BCDIN3D, RNA 5'-monophosphate methyltransferase in Homo sapiens

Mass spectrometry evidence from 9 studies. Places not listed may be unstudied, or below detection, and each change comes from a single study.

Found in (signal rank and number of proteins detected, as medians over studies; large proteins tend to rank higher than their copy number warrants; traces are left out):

telencephalic organoids | #3900 of 5900 (1 study)
HEK293T cells | #5100 of 7800 (1 study)
HEK293 cells | #5300 of 7700 (1 study)
prostate cancer cells | #6600 of 9600 (1 study)

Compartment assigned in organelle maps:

cytosol | HEK293 cells

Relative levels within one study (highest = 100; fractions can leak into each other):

HPB-ALL cells 100, A3 cells 79, Jurkat cells 78, MOLT-3 cells 73, down to RPMI-8402 cells 37

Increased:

day 1 vs day 0 of neuronal differentiation, in H9 human embryonic stem cells differentiating into induced neurons by NGN2 induction: 1.6-fold (n=2)
day 2 vs day 0 of neuronal differentiation, in H9 human embryonic stem cells differentiating into induced neurons by NGN2 induction: 2-fold (n=2)
day 4 vs day 0 of neuronal differentiation, in H9 human embryonic stem cells differentiating into induced neurons by NGN2 induction: 2.2-fold (n=2)
day 6 vs day 0 of neuronal differentiation, in H9 human embryonic stem cells differentiating into induced neurons by NGN2 induction: 2.3-fold (n=2); this study has 3 more such comparisons

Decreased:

DMAG-17 (3 days) vs untreated, in proliferative early-passage human IMR90 lung fibroblasts: 1.9-fold (n=3)
YKL-06-102 (24 h) vs DMSO, in human MM.1S multiple myeloma cells: 1.4-fold (n=2)